Arabidopsis thaliana SCPL17 Serine carboxypeptidase-like 17

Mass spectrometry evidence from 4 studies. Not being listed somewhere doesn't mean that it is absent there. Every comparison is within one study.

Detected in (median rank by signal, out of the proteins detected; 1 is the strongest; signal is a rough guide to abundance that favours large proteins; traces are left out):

* seed | rank 530 of 4400 (2 studies, 290 to 780)
* dry seed | rank 510 of 2800 (1 study)

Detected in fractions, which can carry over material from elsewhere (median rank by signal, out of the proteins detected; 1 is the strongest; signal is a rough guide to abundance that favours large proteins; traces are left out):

* seed, polysomes | rank 390 of 5300 (1 study)
* seed, monosomes | rank 510 of 6300 (1 study)

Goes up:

* Cvi-0 vs Col-0, imbibed seeds, monosomal fraction, in seeds of Arabidopsis thaliana accession Cvi-0 vs seeds of Arabidopsis thaliana accession Col-0: 8.6x (n=3)

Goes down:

* imbibed (48 h) vs after-ripened seeds, monosomal fraction, in seeds of Arabidopsis thaliana accession Col-0: 5x (n=3)
* imbibed (48 h) vs freshly harvested seeds, polysomal fraction, in seeds of Arabidopsis thaliana accession Col-0: 3.4x (n=3)